## Polar metabolites in suspended particles from the deep chlorophyll maximum of a cyclonic eddy, North Pacific Subtropical Gyre

Particulate matter was collected on 0.2 µm filters from the deep chlorophyll maximum inside a cyclonic eddy in the North Pacific Subtropical Gyre. This layer sits where light is dim but nutrients are more available, and it holds a distinct phytoplankton community. Polar metabolites were measured by targeted HILIC LC-MS in positive mode.

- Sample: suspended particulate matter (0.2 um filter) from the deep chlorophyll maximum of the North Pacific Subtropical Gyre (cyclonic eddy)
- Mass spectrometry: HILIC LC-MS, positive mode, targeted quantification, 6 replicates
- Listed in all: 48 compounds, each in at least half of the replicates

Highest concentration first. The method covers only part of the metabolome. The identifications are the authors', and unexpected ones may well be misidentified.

{"rank": 1, "name": "Guanine"}
{"rank": 2, "name": "Betaine"}
{"rank": 3, "name": "Glycine"}
{"rank": 4, "name": "Glutamic acid"}
{"rank": 5, "name": "Trimethylamine N-oxide"}
{"rank": 6, "name": "Dimethylsulfoniopropionate"}
{"rank": 7, "name": "Hydroxyisoleucine"}
{"rank": 8, "name": "Aspartic acid"}
{"rank": 9, "name": "Arginine"}
{"rank": 10, "name": "Isoleucine"}
{"rank": 11, "name": "Leucine"}
{"rank": 12, "name": "Lysine"}
{"rank": 13, "name": "beta-Alanine"}
{"rank": 14, "name": "Tyrosine"}
{"rank": 15, "name": "beta-Alaninebetaine"}
{"rank": 16, "name": "Isoglutamic acid"}
{"rank": 17, "name": "2-O-alpha-D-Glucosylglycerol"}
{"rank": 18, "name": "Alanine"}
{"rank": 19, "name": "Threonine"}
{"rank": 20, "name": "Glycerophosphocholine"}
{"rank": 21, "name": "Asparagine"}
{"rank": 22, "name": "Homarine"}
{"rank": 23, "name": "Trigonelline"}
{"rank": 24, "name": "Dimethylsulfonioacetate"}
{"rank": 25, "name": "Sarcosine"}
{"rank": 26, "name": "4-Aminopentanoic acid"}
{"rank": 27, "name": "(3-Carboxypropyl)trimethylammonium"}
{"rank": 28, "name": "Adenine"}
{"rank": 29, "name": "Ectoine"}
{"rank": 30, "name": "Carnitine"}
{"rank": 31, "name": "Creatine"}
{"rank": 32, "name": "Adenosine"}
{"rank": 33, "name": "Turicine"}
{"rank": 34, "name": "Arsenobetaine"}
{"rank": 35, "name": "Hypoxanthine"}
{"rank": 36, "name": "Proline betaine"}
{"rank": 37, "name": "Nicotinic acid"}
{"rank": 38, "name": "Methionine"}
{"rank": 39, "name": "Guanosine"}
{"rank": 40, "name": "N6-Acetyllysine"}
{"rank": 41, "name": "Cytidine"}
{"rank": 42, "name": "Acetylcholine"}
{"rank": 43, "name": "N6,N6,N6-Trimethyllysine"}
{"rank": 44, "name": "N-Acetylmannosamine"}
{"rank": 45, "name": "Methionine sulfoxide"}
{"rank": 46, "name": "Deoxyadenosine"}
{"rank": 47, "name": "5-Hydroxyectoine"}
{"rank": 48, "name": "N6-Methyladenine"}

Guanine, glycine betaine, glycine and glutamate lead the list. Osmolytes typical of marine microbes, including trimethylamine N-oxide and dimethylsulfoniopropionate, follow, along with hydroxyisoleucine.